== Proteins differing between CD8+ T cells and B cells sorted from human blood (rows 1–231 of 462) ==

CD8+ cytotoxic T cells and B cells were each sorted by fluorescence-activated cell sorting from the same preparation of human peripheral blood mononuclear cells, and their proteomes were compared. Both are lymphocytes, but they use different antigen receptors and signalling pathways. CD8+ T cells also carry cytotoxic granules, while B cells present antigen on HLA class II.

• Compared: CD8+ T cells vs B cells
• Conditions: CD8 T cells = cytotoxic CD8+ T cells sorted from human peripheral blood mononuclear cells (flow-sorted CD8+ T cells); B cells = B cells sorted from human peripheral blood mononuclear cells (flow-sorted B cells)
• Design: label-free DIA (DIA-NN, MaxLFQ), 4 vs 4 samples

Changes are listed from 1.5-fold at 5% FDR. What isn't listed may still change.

Of 1965 proteins tested, 253 were higher and 209 lower in “CD8 T cells” than in “B cells”.

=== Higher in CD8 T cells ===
{"Gene": "ANXA1", "Protein id": "P04083", "Fold": "44×", "Same direction in": "4/4"}
{"Gene": "SGSH", "Protein id": "P51688", "Fold": "23×", "Same direction in": "4/4"}
{"Gene": "SAMHD1", "Protein id": "Q9Y3Z3", "Fold": "11×", "Same direction in": "4/4"}
{"Gene": "GAA", "Protein id": "P10253", "Fold": "10×", "Same direction in": "4/4"}
{"Gene": "LCK", "Protein id": "P06239", "Fold": "9.3×", "Same direction in": "4/4"}
{"Gene": "CAPN2", "Protein id": "P17655", "Fold": "9.2×", "Same direction in": "4/4"}
{"Gene": "OPTN", "Protein id": "Q96CV9", "Fold": "7.6×", "Same direction in": "4/4"}
{"Gene": "LMNA", "Protein id": "P02545", "Fold": "7.5×", "Same direction in": "4/4"}
{"Gene": "SH3KBP1", "Protein id": "Q96B97", "Fold": "7.2×", "Same direction in": "4/4"}
{"Gene": "S100A4", "Protein id": "P26447", "Fold": "7.1×", "Same direction in": "4/4"}
{"Gene": "PLBD2", "Protein id": "Q8NHP8", "Fold": "5.7×", "Same direction in": "4/4"}
{"Gene": "LCP2", "Protein id": "Q13094", "Fold": "5.5×", "Same direction in": "4/4"}
{"Gene": "GYG1", "Protein id": "P46976", "Fold": "5.3×", "Same direction in": "4/4"}
{"Gene": "HEXB", "Protein id": "P07686", "Fold": "5.2×", "Same direction in": "4/4"}
{"Gene": "GBP1", "Protein id": "P32455", "Fold": "5.1×", "Same direction in": "4/4"}
{"Gene": "ITGB2", "Protein id": "P05107", "Fold": "5×", "Same direction in": "4/4"}
{"Gene": "BIN2", "Protein id": "Q9UBW5", "Fold": "4.9×", "Same direction in": "4/4"}
{"Gene": "NEK7", "Protein id": "Q8TDX7", "Fold": "4.5×", "Same direction in": "4/4"}
{"Gene": "APMAP", "Protein id": "Q9HDC9", "Fold": "4.4×", "Same direction in": "4/4"}
{"Gene": "NDRG1", "Protein id": "Q92597", "Fold": "4.4×", "Same direction in": "4/4"}
{"Gene": "ATP1A1", "Protein id": "P05023", "Fold": "4.3×", "Same direction in": "4/4"}
{"Gene": "PIK3CD", "Protein id": "O00329", "Fold": "4.2×", "Same direction in": "4/4"}
{"Gene": "DEF6", "Protein id": "Q9H4E7", "Fold": "4×", "Same direction in": "4/4"}
{"Gene": "SH3BP1", "Protein id": "Q9Y3L3", "Fold": "4×", "Same direction in": "4/4"}
{"Gene": "LDHB", "Protein id": "P07195", "Fold": "3.9×", "Same direction in": "4/4"}
{"Gene": "S100A10", "Protein id": "P60903", "Fold": "3.8×", "Same direction in": "4/4"}
{"Gene": "APOL3", "Protein id": "O95236", "Fold": "3.8×", "Same direction in": "4/4"}
{"Gene": "SFXN1", "Protein id": "Q9H9B4", "Fold": "3.7×", "Same direction in": "4/4"}
{"Gene": "MVP", "Protein id": "Q14764", "Fold": "3.7×", "Same direction in": "4/4"}
{"Gene": "NHERF1", "Protein id": "O14745", "Fold": "3.7×", "Same direction in": "4/4"}
{"Gene": "DPP7", "Protein id": "Q9UHL4", "Fold": "3.7×", "Same direction in": "4/4"}
{"Gene": "ENO2", "Protein id": "P09104", "Fold": "3.5×", "Same direction in": "4/4"}
{"Gene": "NAP1L4", "Protein id": "Q99733", "Fold": "3.4×", "Same direction in": "4/4"}
{"Gene": "NIPSNAP1", "Protein id": "Q9BPW8", "Fold": "3.4×", "Same direction in": "4/4"}
{"Gene": "S100A11", "Protein id": "P31949", "Fold": "3.4×", "Same direction in": "4/4"}
{"Gene": "KCNAB2", "Protein id": "Q13303", "Fold": "3.3×", "Same direction in": "4/4"}
{"Gene": "CTSC", "Protein id": "P53634", "Fold": "3.3×", "Same direction in": "4/4"}
{"Gene": "FKBP5", "Protein id": "Q13451", "Fold": "3.3×", "Same direction in": "4/4"}
{"Gene": "VIM", "Protein id": "P08670", "Fold": "3.2×", "Same direction in": "4/4"}
{"Gene": "PAXX", "Protein id": "Q9BUH6", "Fold": "3.2×", "Same direction in": "4/4"}
{"Gene": "CAMK2G", "Protein id": "Q13555", "Fold": "3.2×", "Same direction in": "4/4"}
{"Gene": "FLNA", "Protein id": "P21333", "Fold": "3.1×", "Same direction in": "4/4"}
{"Gene": "DOCK10", "Protein id": "Q96BY6", "Fold": "3.1×", "Same direction in": "4/4"}
{"Gene": "RASAL3", "Protein id": "Q86YV0", "Fold": "3×", "Same direction in": "4/4"}
{"Gene": "MYO1F", "Protein id": "O00160", "Fold": "3×", "Same direction in": "4/4"}
{"Gene": "GSS", "Protein id": "P48637", "Fold": "3×", "Same direction in": "4/4"}
{"Gene": "PRCP", "Protein id": "P42785", "Fold": "3×", "Same direction in": "4/4"}
{"Gene": "MCMBP", "Protein id": "Q9BTE3", "Fold": "3×", "Same direction in": "2/2"}
{"Gene": "STAT1", "Protein id": "P42224", "Fold": "2.9×", "Same direction in": "4/4"}
{"Gene": "DGKA", "Protein id": "P23743", "Fold": "2.9×", "Same direction in": "4/4"}
{"Gene": "EVL", "Protein id": "Q9UI08", "Fold": "2.9×", "Same direction in": "4/4"}
{"Gene": "PIP4K2A", "Protein id": "P48426", "Fold": "2.9×", "Same direction in": "4/4"}
{"Gene": "PKN1", "Protein id": "Q16512", "Fold": "2.9×", "Same direction in": "4/4"}
{"Gene": "THOC1", "Protein id": "Q96FV9", "Fold": "2.8×", "Same direction in": "3/3"}
{"Gene": "NECAP2", "Protein id": "Q9NVZ3", "Fold": "2.8×", "Same direction in": "4/4"}
{"Gene": "ACAA2", "Protein id": "P42765", "Fold": "2.8×", "Same direction in": "4/4"}
{"Gene": "DENND2D", "Protein id": "Q9H6A0", "Fold": "2.8×", "Same direction in": "4/4"}
{"Gene": "CORO7", "Protein id": "P57737", "Fold": "2.7×", "Same direction in": "4/4"}
{"Gene": "AK3", "Protein id": "Q9UIJ7", "Fold": "2.7×", "Same direction in": "4/4"}
{"Gene": "CSRP1", "Protein id": "P21291", "Fold": "2.7×", "Same direction in": "4/4"}
{"Gene": "UNC13D", "Protein id": "Q70J99", "Fold": "2.7×", "Same direction in": "4/4"}
{"Gene": "CTSD", "Protein id": "P07339", "Fold": "2.7×", "Same direction in": "4/4"}
{"Gene": "SERPINB6", "Protein id": "P35237", "Fold": "2.6×", "Same direction in": "4/4"}

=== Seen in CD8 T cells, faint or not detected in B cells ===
{"Gene name": "GIMAP1", "Protein id": "Q8WWP7", "Replicates detected": "4/4"}
{"Gene name": "CD3E", "Protein id": "P07766", "Replicates detected": "4/4"}
{"Gene name": "SPN", "Protein id": "P16150", "Replicates detected": "4/4"}
{"Gene name": "ZAP70", "Protein id": "P43403", "Replicates detected": "4/4"}
{"Gene name": "ACTN1", "Protein id": "P12814", "Replicates detected": "4/4"}
{"Gene name": "PRF1", "Protein id": "P14222", "Replicates detected": "4/4"}
{"Gene name": "ITGAL", "Protein id": "P20701", "Replicates detected": "4/4"}
{"Gene name": "GZMH", "Protein id": "P20718", "Replicates detected": "4/4"}
{"Gene name": "GZMK", "Protein id": "P49863", "Replicates detected": "4/4"}
{"Gene name": "GZMA", "Protein id": "P12544", "Replicates detected": "4/4"}
{"Gene name": "TRBC2/TRBC1/TRB", "Protein id": "A0A5B9", "Replicates detected": "4/4"}
{"Gene name": "DPP4", "Protein id": "P27487", "Replicates detected": "4/4"}
{"Gene name": "SLFN5", "Protein id": "Q08AF3", "Replicates detected": "4/4"}
{"Gene name": "GIMAP5", "Protein id": "Q96F15", "Replicates detected": "4/4"}
{"Gene name": "CD8A", "Protein id": "P01732", "Replicates detected": "4/4"}
{"Gene name": "SEPTIN11", "Protein id": "Q9NVA2", "Replicates detected": "4/4"}
{"Gene name": "CD3D", "Protein id": "P04234", "Replicates detected": "4/4"}
{"Gene name": "CD247", "Protein id": "P20963", "Replicates detected": "4/4"}
{"Gene name": "GIMAP7", "Protein id": "Q8NHV1", "Replicates detected": "4/4"}
{"Gene name": "CD5", "Protein id": "P06127", "Replicates detected": "4/4"}
{"Gene name": "CD3G", "Protein id": "P09693", "Replicates detected": "4/4"}
{"Gene name": "H1-0", "Protein id": "P07305", "Replicates detected": "4/4"}
{"Gene name": "RUNX3", "Protein id": "Q13761", "Replicates detected": "4/4"}
{"Gene name": "DOK2", "Protein id": "O60496", "Replicates detected": "4/4"}
{"Gene name": "ADA", "Protein id": "P00813", "Replicates detected": "4/4"}
{"Gene name": "ESYT2", "Protein id": "A0FGR8", "Replicates detected": "4/4"}
{"Gene name": "GNPDA1", "Protein id": "P46926", "Replicates detected": "4/4"}
{"Gene name": "NIBAN1", "Protein id": "Q9BZQ8", "Replicates detected": "4/4"}
{"Gene name": "GBP2", "Protein id": "P32456", "Replicates detected": "4/4"}
{"Gene name": "PXN", "Protein id": "P49023", "Replicates detected": "4/4"}
{"Gene name": "RAB27A", "Protein id": "P51159", "Replicates detected": "4/4"}
{"Gene name": "IQGAP2", "Protein id": "Q13576", "Replicates detected": "4/4"}
{"Gene name": "THEMIS", "Protein id": "Q8N1K5", "Replicates detected": "4/4"}
{"Gene name": "STOM", "Protein id": "P27105", "Replicates detected": "4/4"}
{"Gene name": "SFXN3", "Protein id": "Q9BWM7", "Replicates detected": "4/4"}
{"Gene name": "ARRB1", "Protein id": "P49407", "Replicates detected": "4/4"}
{"Gene name": "Q6ZSR9", "Protein id": "Q6ZSR9", "Replicates detected": "4/4"}
{"Gene name": "CD2", "Protein id": "P06729", "Replicates detected": "4/4"}
{"Gene name": "DBN1", "Protein id": "Q16643", "Replicates detected": "4/4"}
{"Gene name": "PLCG1", "Protein id": "P19174", "Replicates detected": "4/4"}
{"Gene name": "ETHE1", "Protein id": "O95571", "Replicates detected": "4/4"}
{"Gene name": "HPCAL1", "Protein id": "P37235", "Replicates detected": "4/4"}
{"Gene name": "KLC1", "Protein id": "Q07866", "Replicates detected": "4/4"}
{"Gene name": "ERAP2", "Protein id": "Q6P179", "Replicates detected": "4/4"}
{"Gene name": "LSS", "Protein id": "P48449", "Replicates detected": "4/4"}
{"Gene name": "LYAR", "Protein id": "Q9NX58", "Replicates detected": "4/4"}
{"Gene name": "STING1", "Protein id": "Q86WV6", "Replicates detected": "4/4"}
{"Gene name": "GNS", "Protein id": "P15586", "Replicates detected": "4/4"}
{"Gene name": "TNFAIP8L2", "Protein id": "Q6P589", "Replicates detected": "4/4"}
{"Gene name": "CYTH1", "Protein id": "Q15438", "Replicates detected": "4/4"}
{"Gene name": "YKT6", "Protein id": "O15498", "Replicates detected": "4/4"}
{"Gene name": "NAAA", "Protein id": "Q02083", "Replicates detected": "4/4"}
{"Gene name": "PHACTR2", "Protein id": "O75167", "Replicates detected": "4/4"}
{"Gene name": "APOBR", "Protein id": "Q0VD83", "Replicates detected": "4/4"}
{"Gene name": "UPP1", "Protein id": "Q16831", "Replicates detected": "4/4"}
{"Gene name": "ARRB2", "Protein id": "P32121", "Replicates detected": "4/4"}
{"Gene name": "RGS3", "Protein id": "P49796", "Replicates detected": "4/4"}
{"Gene name": "SYNE2", "Protein id": "Q8WXH0", "Replicates detected": "4/4"}
{"Gene name": "NDUFS2", "Protein id": "O75306", "Replicates detected": "4/4"}
{"Gene name": "APOL2", "Protein id": "Q9BQE5", "Replicates detected": "4/4"}
{"Gene name": "CNK3/IPCEF1/IPCEF1", "Protein id": "G9CGD6", "Replicates detected": "4/4"}
{"Gene name": "ITGB1", "Protein id": "P05556", "Replicates detected": "4/4"}
{"Gene name": "AMPD2", "Protein id": "Q01433", "Replicates detected": "4/4"}

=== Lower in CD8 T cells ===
{"Gene": "HLA-DRB1", "Accession": "P01911", "Fold": "38×", "Same direction in": "2/2"}
{"Gene": "PLEKHA2", "Accession": "Q9HB19", "Fold": "23×", "Same direction in": "2/2"}
{"Gene": "STX7", "Accession": "O15400", "Fold": "20×", "Same direction in": "4/4"}
{"Gene": "CAPG", "Accession": "P40121", "Fold": "11×", "Same direction in": "4/4"}
{"Gene": "SNX5", "Accession": "Q9Y5X3", "Fold": "8.5×", "Same direction in": "3/3"}
{"Gene": "SYNGR2", "Accession": "O43760", "Fold": "8×", "Same direction in": "4/4"}
{"Gene": "ARHGAP17", "Accession": "Q68EM7", "Fold": "7.5×", "Same direction in": "3/3"}
{"Gene": "ADK", "Accession": "P55263", "Fold": "6.5×", "Same direction in": "4/4"}
{"Gene": "SNX3", "Accession": "O60493", "Fold": "6.4×", "Same direction in": "3/3"}
{"Gene": "CORO1C", "Accession": "Q9ULV4", "Fold": "6.2×", "Same direction in": "2/2"}
{"Gene": "RFX5", "Accession": "P48382", "Fold": "6×", "Same direction in": "4/4"}
{"Gene": "APPL1", "Accession": "Q9UKG1", "Fold": "5.9×", "Same direction in": "4/4"}
{"Gene": "TXNDC5", "Accession": "Q8NBS9", "Fold": "5.9×", "Same direction in": "4/4"}
{"Gene": "PLEKHF2", "Accession": "Q9H8W4", "Fold": "5.9×", "Same direction in": "3/3"}
{"Gene": "SNX2", "Accession": "O60749", "Fold": "5.7×", "Same direction in": "4/4"}
{"Gene": "DDAH2", "Accession": "O95865", "Fold": "5.7×", "Same direction in": "4/4"}
{"Gene": "TMSB4X", "Accession": "P62328", "Fold": "5×", "Same direction in": "2/2"}
{"Gene": "CTSZ", "Accession": "Q9UBR2", "Fold": "4.9×", "Same direction in": "4/4"}
{"Gene": "SHMT2", "Accession": "P34897", "Fold": "4.5×", "Same direction in": "4/4"}
{"Gene": "SH3BGRL", "Accession": "O75368", "Fold": "4.3×", "Same direction in": "4/4"}
{"Gene": "MX1", "Accession": "P20591", "Fold": "4.3×", "Same direction in": "4/4"}
{"Gene": "LTA4H", "Accession": "P09960", "Fold": "4.2×", "Same direction in": "4/4"}
{"Gene": "ACBD3", "Accession": "Q9H3P7", "Fold": "3.9×", "Same direction in": "4/4"}
{"Gene": "MCM3", "Accession": "P25205", "Fold": "3.9×", "Same direction in": "4/4"}
{"Gene": "PLIN3", "Accession": "O60664", "Fold": "3.7×", "Same direction in": "4/4"}
{"Gene": "SYPL1", "Accession": "Q16563", "Fold": "3.7×", "Same direction in": "4/4"}
{"Gene": "MTPN", "Accession": "P58546", "Fold": "3.7×", "Same direction in": "4/4"}
{"Gene": "PRKCB", "Accession": "P05771", "Fold": "3.6×", "Same direction in": "4/4"}
{"Gene": "SORD", "Accession": "Q00796", "Fold": "3.5×", "Same direction in": "4/4"}
{"Gene": "IKZF3", "Accession": "Q9UKT9", "Fold": "3.5×", "Same direction in": "2/2"}
{"Gene": "UQCRB", "Accession": "P14927", "Fold": "3.4×", "Same direction in": "4/4"}
{"Gene": "IDH3G", "Accession": "P51553", "Fold": "3.4×", "Same direction in": "4/4"}
{"Gene": "CAMK2D", "Accession": "Q13557", "Fold": "3.3×", "Same direction in": "4/4"}
{"Gene": "TPD52L2", "Accession": "O43399", "Fold": "3.3×", "Same direction in": "4/4"}
{"Gene": "FTH1", "Accession": "P02794", "Fold": "3.3×", "Same direction in": "3/3"}
{"Gene": "ATP6V0D1", "Accession": "P61421", "Fold": "3.3×", "Same direction in": "2/2"}
{"Gene": "TKFC", "Accession": "Q3LXA3", "Fold": "3.2×", "Same direction in": "4/4"}
{"Gene": "ERP29", "Accession": "P30040", "Fold": "3.1×", "Same direction in": "4/4"}
{"Gene": "ANXA4", "Accession": "P09525", "Fold": "3×", "Same direction in": "4/4"}
{"Gene": "PTPN6", "Accession": "P29350", "Fold": "3×", "Same direction in": "4/4"}
{"Gene": "FAU", "Accession": "P62861", "Fold": "2.9×", "Same direction in": "4/4"}
{"Gene": "PARP1", "Accession": "P09874", "Fold": "2.9×", "Same direction in": "4/4"}
{"Gene": "WASHC2A/WASHC2C", "Accession": "Q641Q2", "Fold": "2.9×", "Same direction in": "4/4"}
{"Gene": "ABI1", "Accession": "Q8IZP0", "Fold": "2.8×", "Same direction in": "4/4"}
{"Gene": "SCAMP3", "Accession": "O14828", "Fold": "2.8×", "Same direction in": "4/4"}
{"Gene": "HEATR5B", "Accession": "Q9P2D3", "Fold": "2.7×", "Same direction in": "3/3"}
{"Gene": "RCSD1", "Accession": "Q6JBY9", "Fold": "2.7×", "Same direction in": "4/4"}
{"Gene": "ATP2A3", "Accession": "Q93084", "Fold": "2.7×", "Same direction in": "4/4"}
{"Gene": "TUBB6", "Accession": "Q9BUF5", "Fold": "2.7×", "Same direction in": "2/2"}
{"Gene": "ARL8B", "Accession": "Q9NVJ2", "Fold": "2.7×", "Same direction in": "4/4"}
{"Gene": "SEC11A", "Accession": "P67812", "Fold": "2.6×", "Same direction in": "4/4"}
{"Gene": "GPX1", "Accession": "P07203", "Fold": "2.6×", "Same direction in": "4/4"}
{"Gene": "PFAS", "Accession": "O15067", "Fold": "2.5×", "Same direction in": "3/3"}
{"Gene": "SNAP23", "Accession": "O00161", "Fold": "2.5×", "Same direction in": "4/4"}
{"Gene": "GRHPR", "Accession": "Q9UBQ7", "Fold": "2.4×", "Same direction in": "4/4"}
{"Gene": "GRB2", "Accession": "P62993", "Fold": "2.4×", "Same direction in": "4/4"}
{"Gene": "SMAP2", "Accession": "Q8WU79", "Fold": "2.4×", "Same direction in": "4/4"}
{"Gene": "HSD17B12", "Accession": "Q53GQ0", "Fold": "2.4×", "Same direction in": "4/4"}
{"Gene": "GIT2", "Accession": "Q14161", "Fold": "2.4×", "Same direction in": "4/4"}
{"Gene": "MTHFD1", "Accession": "P11586", "Fold": "2.4×", "Same direction in": "4/4"}
{"Gene": "GTF2I", "Accession": "P78347", "Fold": "2.4×", "Same direction in": "4/4"}
{"Gene": "NDUFB11", "Accession": "Q9NX14", "Fold": "2.3×", "Same direction in": "4/4"}
{"Gene": "H1-5", "Accession": "P16401", "Fold": "2.3×", "Same direction in": "4/4"}

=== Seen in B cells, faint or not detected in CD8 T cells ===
{"Gene name": "TCL1A", "Accession": "P56279", "Replicates detected": "4/4"}
{"Gene name": "PDLIM1", "Accession": "O00151", "Replicates detected": "4/4"}
{"Gene name": "HLA-DRA", "Accession": "P01903", "Replicates detected": "4/4"}
{"Gene name": "BASP1", "Accession": "P80723", "Replicates detected": "4/4"}
{"Gene name": "HLA-DOB", "Accession": "P13765", "Replicates detected": "4/4"}
{"Gene name": "MARCKS", "Accession": "P29966", "Replicates detected": "4/4"}
{"Gene name": "IGHD", "Accession": "P01880", "Replicates detected": "4/4"}
{"Gene name": "HLA-DMB", "Accession": "P28068", "Replicates detected": "4/4"}
{"Gene name": "CD22", "Accession": "P20273", "Replicates detected": "4/4"}
{"Gene name": "PLCG2", "Accession": "P16885", "Replicates detected": "4/4"}
{"Gene name": "BTK", "Accession": "Q06187", "Replicates detected": "4/4"}
{"Gene name": "CD37", "Accession": "P11049", "Replicates detected": "4/4"}
{"Gene name": "TPD52", "Accession": "P55327", "Replicates detected": "4/4"}
{"Gene name": "HLA-DQB1", "Accession": "P01920", "Replicates detected": "4/4"}
{"Gene name": "NCF1B/NCF1", "Accession": "A6NI72", "Replicates detected": "4/4"}
{"Gene name": "CLIC4", "Accession": "Q9Y696", "Replicates detected": "4/4"}
{"Gene name": "NT5C3A", "Accession": "Q9H0P0", "Replicates detected": "4/4"}
{"Gene name": "LGALS9", "Accession": "O00182", "Replicates detected": "4/4"}
{"Gene name": "ALOX5", "Accession": "P09917", "Replicates detected": "4/4"}
{"Gene name": "PIK3AP1", "Accession": "Q6ZUJ8", "Replicates detected": "4/4"}
{"Gene name": "KDM4B", "Accession": "O94953", "Replicates detected": "4/4"}
{"Gene name": "FGD2", "Accession": "Q7Z6J4", "Replicates detected": "4/4"}
{"Gene name": "CD79B", "Accession": "P40259", "Replicates detected": "4/4"}
{"Gene name": "NIBAN3", "Accession": "Q86XR2", "Replicates detected": "4/4"}
{"Gene name": "RALGPS2", "Accession": "Q86X27", "Replicates detected": "4/4"}
{"Gene name": "PALM2AKAP2", "Accession": "Q9Y2D5", "Replicates detected": "4/4"}
{"Gene name": "PAX5", "Accession": "Q02548", "Replicates detected": "4/4"}
{"Gene name": "TMT1A", "Accession": "Q9H8H3", "Replicates detected": "4/4"}
{"Gene name": "CD72", "Accession": "P21854", "Replicates detected": "4/4"}
{"Gene name": "EPB41L2", "Accession": "O43491", "Replicates detected": "4/4"}
{"Gene name": "BANK1", "Accession": "Q8NDB2", "Replicates detected": "4/4"}
{"Gene name": "MARCKSL1", "Accession": "P49006", "Replicates detected": "4/4"}
{"Gene name": "HIP1R", "Accession": "O75146", "Replicates detected": "4/4"}
{"Gene name": "NT5E", "Accession": "P21589", "Replicates detected": "4/4"}
{"Gene name": "ITPR1", "Accession": "Q14643", "Replicates detected": "4/4"}
{"Gene name": "KMO", "Accession": "O15229", "Replicates detected": "4/4"}
{"Gene name": "BLNK", "Accession": "Q8WV28", "Replicates detected": "4/4"}
{"Gene name": "COBLL1", "Accession": "Q53SF7", "Replicates detected": "4/4"}
{"Gene name": "CA2", "Accession": "P00918", "Replicates detected": "4/4"}
{"Gene name": "RAB3GAP1", "Accession": "Q15042", "Replicates detected": "4/4"}
{"Gene name": "POU2F2", "Accession": "P09086", "Replicates detected": "4/4"}
{"Gene name": "IRF5", "Accession": "Q13568", "Replicates detected": "4/4"}

T-cell receptor components and signalling proteins (CD3E, TRBC, LCK, ZAP70, THEMIS) and cytotoxic granule proteins (perforin and granzymes A, H and K) are higher in or found only in the CD8+ T cells. The B cells instead carry HLA class II chains, IgD, CD22, BTK, PLCG2 and TCL1A, typical B-cell proteins of antigen presentation and B-cell receptor signalling. The four replicates per group are repeat sorts from a single PBMC preparation, not separate donors.